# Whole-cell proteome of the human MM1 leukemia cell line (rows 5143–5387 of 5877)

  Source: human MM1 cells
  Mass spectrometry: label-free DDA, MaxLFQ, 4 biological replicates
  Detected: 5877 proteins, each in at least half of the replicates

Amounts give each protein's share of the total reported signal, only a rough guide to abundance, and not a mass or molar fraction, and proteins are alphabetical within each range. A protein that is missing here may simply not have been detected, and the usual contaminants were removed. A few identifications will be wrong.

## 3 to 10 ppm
  ACADSB – Short/branched chain specific acyl-CoA dehydrogenase, mitochondrial
  ACTMAP – Actin maturation protease
  ACTR5 – Actin-related protein 5
  ADGRA2 – Adhesion G protein-coupled receptor A2
  AGO3 – Protein argonaute-3
  ALG10/ALG10B – Dol-P-Glc:Glc(2)Man(9)GlcNAc(2)-PP-Dol alpha-1,2-glucosyltransferase
  ALS2 – Alsin
  AP5B1 – AP-5 complex subunit beta-1
  APP – Amyloid-beta precursor protein
  ARB2A – Cotranscriptional regulator ARB2A
  ARHGAP26 – Rho GTPase-activating protein 26
  ARHGAP27 – Rho GTPase-activating protein 27
  ARL11 – ADP-ribosylation factor-like protein 11
  ARL2BP – ADP-ribosylation factor-like protein 2-binding protein
  ATF6B – Cyclic AMP-dependent transcription factor ATF-6 beta
  ATF7IP – Activating transcription factor 7-interacting protein 1
  B3GLCT – Beta-1,3-glucosyltransferase
  BAK1 – Bcl-2 homologous antagonist/killer
  BANP – Protein BANP
  BARD1 – BRCA1-associated RING domain protein 1
  BCL11A – BCL11 transcription factor A
  BCL7C – B-cell CLL/lymphoma 7 protein family member C
  BLTP3B – Bridge-like lipid transfer protein family member 3B
  BOLA1 – BolA-like protein 1
  BORCS5 – BLOC-1-related complex subunit 5
  BRF1 – Transcription factor IIIB 90 kDa subunit
  C5orf22 – UPF0489 protein C5orf22
  CASP6 – Caspase-6
  CASP7 – Caspase-7
  CASP9 – Caspase-9
  CBL – E3 ubiquitin-protein ligase CBL
  CBR4 – 3-oxoacyl-[acyl-carrier-protein] reductase
  CCDC59 – Thyroid transcription factor 1-associated protein 26
  CCM2 – Cerebral cavernous malformations 2 protein
  CD101 – Immunoglobulin superfamily member 2
  CD2AP – CD2-associated protein
  CDC42EP3 – Cdc42 effector protein 3
  CDCA2 – Cell division cycle-associated protein 2
  CDCA7 – Cell division cycle-associated protein 7
  CENPH – Centromere protein H
  CEP135 – Centrosomal protein of 135 kDa
  CERS5 – Ceramide synthase 5
  CHAC2 – Glutathione-specific gamma-glutamylcyclotransferase 2
  CINP – Cyclin-dependent kinase 2-interacting protein
  CIR1 – Corepressor interacting with RBPJ 1
  CIT – Citron Rho-interacting kinase
  CLASRP – CLK4-associating serine/arginine rich protein
  COG8 – Conserved oligomeric Golgi complex subunit 8
  COMMD6 – COMM domain-containing protein 6
  COQ8B – Atypical kinase COQ8B, mitochondrial
  CORO2A – Coronin-2A
  CTBP2 – C-terminal-binding protein 2
  CTH – Cystathionine gamma-lyase
  CUEDC2 – CUE domain-containing protein 2
  CYLD – Ubiquitin carboxyl-terminal hydrolase CYLD
  DENND4B – DENN domain-containing protein 4B
  DGCR8 – Microprocessor complex subunit DGCR8
  DGUOK – Deoxyguanosine kinase, mitochondrial
  DHX35 – Probable ATP-dependent RNA helicase DHX35
  DHX40 – Probable ATP-dependent RNA helicase DHX40
  DIS3L – DIS3-like exonuclease 1
  DMD – Dystrophin
  DPH6 – Diphthine--ammonia ligase
  DPYD – Dihydropyrimidine dehydrogenase [NADP(+)]
  DVL2 – Segment polarity protein dishevelled homolog DVL-2
  DYNLT1 – Dynein light chain Tctex-type 1
  ECT2 – Protein ECT2
  ENGASE – Cytosolic endo-beta-N-acetylglucosaminidase
  ENOSF1 – Mitochondrial enolase superfamily member 1
  ERI3 – ERI1 exoribonuclease 3
  ESS2 – Splicing factor ESS-2 homolog
  FBN2 – Fibrillin-2
  FBXL8 – F-box/LRR-repeat protein 8
  FBXO3 – F-box only protein 3
  FBXW9 – F-box/WD repeat-containing protein 9
  FDX1 – Adrenodoxin, mitochondrial
  FPGS – Folylpolyglutamate synthase, mitochondrial
  GDAP1 – Ganglioside-induced differentiation-associated protein 1
  GNB2L1
  GSTCD – Glutathione S-transferase C-terminal domain-containing protein
  GUF1 – Translation factor GUF1, mitochondrial
  HAUS3 – HAUS augmin-like complex subunit 3
  HDAC7 – Histone deacetylase 7
  HLA-DMB – HLA class II histocompatibility antigen, DM beta chain
  HMBOX1 – Homeobox-containing protein 1
  HMGCR – 3-hydroxy-3-methylglutaryl-coenzyme A reductase
  HMOX1 – Heme oxygenase 1
  IFT122 – Intraflagellar transport protein 122 homolog
  IGFBP2 – Insulin-like growth factor-binding protein 2
  IGFLR1 – IGF-like family receptor 1
  IL18 – Interleukin-18
  ING5 – Inhibitor of growth protein 5
  INPP4A – Inositol polyphosphate-4-phosphatase type I A
  IQSEC1 – IQ motif and SEC7 domain-containing protein 1
  IRAK1 – Interleukin-1 receptor-associated kinase 1
  JAK2 – Tyrosine-protein kinase JAK2
  KANSL3 – KAT8 regulatory NSL complex subunit 3
  KCTD5 – BTB/POZ domain-containing protein KCTD5
  KDM1B – Lysine-specific histone demethylase 2
  KDM3A – Lysine-specific demethylase 3A
  KIAA0319L – Dyslexia-associated protein KIAA0319-like protein
  KIF18B – Kinesin-like protein KIF18B
  KLF13 – Krueppel-like factor 13
  KLHDC4 – Kelch domain-containing protein 4
  KYAT1 – Kynurenine--oxoglutarate transaminase 1
  L3MBTL3 – Lethal(3)malignant brain tumor-like protein 3
  LIN7A – Protein lin-7 homolog A
  MAGEA1 – Melanoma-associated antigen 1
  MAN1A2 – Mannosyl-oligosaccharide 1,2-alpha-mannosidase IB
  MAN2A1 – Alpha-mannosidase 2
  MANEA – Glycoprotein endo-alpha-1,2-mannosidase
  MAOA – Amine oxidase [flavin-containing] A
  MAP3K4 – Mitogen-activated protein kinase kinase kinase 4
  MAPK12 – Mitogen-activated protein kinase 12
  MAPK9 – Mitogen-activated protein kinase 9
  MARVELD1 – MARVEL domain-containing protein 1
  MCUB – Calcium uniporter regulatory subunit MCUb, mitochondrial
  MED10 – Mediator of RNA polymerase II transcription subunit 10
  METTL15 – 12S rRNA N(4)-cytidine methyltransferase METTL15
  MICALL2 – MICAL-like protein 2
  MLF2 – Myeloid leukemia factor 2
  MMAB – Corrinoid adenosyltransferase MMAB
  MOB2 – MOB kinase activator 2
  MON1B – Vacuolar fusion protein MON1 homolog B
  MRPL35 – Large ribosomal subunit protein bL35m
  MTG1 – Mitochondrial ribosome-associated GTPase 1
  MTHFS – 5-formyltetrahydrofolate cyclo-ligase
  MTMR1 – Phosphatidylinositol-3-phosphate phosphatase MTMR1
  MTMR3 – Phosphatidylinositol-3,5-bisphosphate 3-phosphatase MTMR3
  MVB12A – Multivesicular body subunit 12A
  NCOA6 – Nuclear receptor coactivator 6
  NEK6 – Serine/threonine-protein kinase Nek6
  NFATC2IP – NFATC2-interacting protein
  NFATC3 – Nuclear factor of activated T-cells, cytoplasmic 3
  NFKBIA – NF-kappa-B inhibitor alpha
  NME7 – Nucleoside diphosphate kinase homolog 7
  NOMO1 – BOS complex subunit NOMO1
  NOTCH2 – Neurogenic locus notch homolog protein 2
  NUDT14 – Uridine diphosphate glucose pyrophosphatase NUDT14
  NUDT18 – 8-oxo-dGDP phosphatase NUDT18
  NXF3 – Nuclear RNA export factor 3
  NXN – Nucleoredoxin
  OCRL – Inositol polyphosphate 5-phosphatase OCRL
  ORC6 – Origin recognition complex subunit 6
  PACC1 – Proton-activated chloride channel
  PADI2 – Protein-arginine deiminase type-2
  PALS2 – Protein PALS2
  PARG – Poly(ADP-ribose) glycohydrolase
  PARS2 – Probable proline--tRNA ligase, mitochondrial
  PCGF6 – Polycomb group RING finger protein 6
  PDRG1 – p53 and DNA damage-regulated protein 1
  PHYKPL – 5-phosphohydroxy-L-lysine phospho-lyase
  PIBF1 – Progesterone-induced-blocking factor 1
  PJA2 – E3 ubiquitin-protein ligase Praja-2
  PLCG1 – 1-phosphatidylinositol 4,5-bisphosphate phosphodiesterase gamma-1
  PLGRKT – Plasminogen receptor (KT)
  PMS1 – PMS1 protein homolog 1
  POM121C – Nuclear envelope pore membrane protein POM 121C
  POP4 – Ribonuclease P protein subunit p29
  PRAG1 – Inactive tyrosine-protein kinase PRAG1
  PRKD2 – Serine/threonine-protein kinase D2
  PTPMT1 – Phosphatidylglycerophosphatase and protein-tyrosine phosphatase 1
  RABAC1 – Prenylated Rab acceptor protein 1
  RAD17 – Cell cycle checkpoint protein RAD17
  RAD54L2 – Helicase ARIP4
  RALGAPA2 – Ral GTPase-activating protein subunit alpha-2
  RALGAPB – Ral GTPase-activating protein subunit beta
  RARS2 – Probable arginine--tRNA ligase, mitochondrial
  RBL1 – Retinoblastoma-like protein 1
  RBM38/RBM24 – RNA-binding protein 38
  RCHY1 – RING finger and CHY zinc finger domain-containing protein 1
  RECQL4 – ATP-dependent DNA helicase Q4
  RETREG2 – Reticulophagy regulator 2
  RFLNB – Refilin-B
  RGS14 – Regulator of G-protein signaling 14
  RGS18 – Regulator of G-protein signaling 18
  RICTOR – Rapamycin-insensitive companion of mTOR
  RINL – Ras and Rab interactor-like protein
  RIPK2 – Receptor-interacting serine/threonine-protein kinase 2
  RNF13 – E3 ubiquitin-protein ligase RNF13
  RNFT1 – E3 ubiquitin-protein ligase RNFT1
  RP9 – Retinitis pigmentosa 9 protein
  RPAP2 – Putative RNA polymerase II subunit B1 CTD phosphatase RPAP2
  RPP21 – Ribonuclease P protein subunit p21
  RPS6KA5 – Ribosomal protein S6 kinase alpha-5
  RRM2B – Ribonucleoside-diphosphate reductase subunit M2 B
  RSL24D1 – Probable ribosome biogenesis protein RLP24
  S100A13 – Protein S100-A13
  SAMSN1 – SAM domain-containing protein SAMSN-1
  SBF1 – Myotubularin-related protein 5
  SDHD – Succinate dehydrogenase [ubiquinone] cytochrome b small subunit, mitochondrial
  SENP3 – Sentrin-specific protease 3
  SIK3 – Serine/threonine-protein kinase SIK3
  SIKE1 – Suppressor of IKBKE 1
  SINHCAF – SIN3-HDAC complex-associated factor
  SKA1 – SKA complex subunit 1
  SLC25A32 – Solute carrier family 25 member 32
  SLC30A7 – Zinc transporter 7
  SLC35E1 – Solute carrier family 35 member E1
  SLC35F2 – Solute carrier family 35 member F2
  SLC5A6 – Sodium-dependent multivitamin transporter
  SLC67A1 – Solute carrier family 67 member A1
  SNX20 – Sorting nexin-20
  SPAG5 – Sperm-associated antigen 5
  SPG11 – Spatacsin
  SRXN1 – Sulfiredoxin-1
  SSNA1 – Microtubule nucleation factor SSNA1
  SYNE2 – Nesprin-2
  TAF8 – Transcription initiation factor TFIID subunit 8
  TBC1D17 – TBC1 domain family member 17
  TBP/TBPL2 – TATA-box-binding protein
  TCF12 – Transcription factor 12
  TCP11L1 – T-complex protein 11-like protein 1
  TEFM – Transcription elongation factor, mitochondrial
  TFEB – Transcription factor EB
  THAP11 – THAP domain-containing protein 11
  THAP12 – 52 kDa repressor of the inhibitor of the protein kinase
  TJAP1 – Tight junction-associated protein 1
  TLE4 – Transducin-like enhancer protein 4
  TMEM259 – Membralin
  TMEM59 – Transmembrane protein 59
  TMEM87B – Transmembrane protein 87B
  TMOD1 – Tropomodulin-1
  TPCN1 – Two pore channel protein 1
  TPD52L1 – Tumor protein D53
  TRAPPC9 – Trafficking protein particle complex subunit 9
  TRIM38 – E3 ubiquitin-protein ligase TRIM38
  TRUB1 – Pseudouridylate synthase TRUB1
  TSEN2 – tRNA-splicing endonuclease subunit Sen2
  TSEN34 – tRNA-splicing endonuclease subunit Sen34
  TTC28 – Tetratricopeptide repeat protein 28
  TTI2 – TELO2-interacting protein 2
  UQCC6 – Ubiquinol-cytochrome c reductase complex assembly factor 6
  UXT – Protein UXT
  VMP1 – Vacuole membrane protein 1
  VPS50 – Syndetin
  WASF1 – Actin-binding protein WASF1
  WDR13 – WD repeat-containing protein 13
  WDR7 – WD repeat-containing protein 7
  WDR83 – WD repeat domain-containing protein 83
  ZDHHC2 – Palmitoyltransferase ZDHHC2
  ZNF460 – Zinc finger protein 460
  ZNF609 – Zinc finger protein 609
  ZNF644 – Zinc finger protein 644
  ZNF687 – Zinc finger protein 687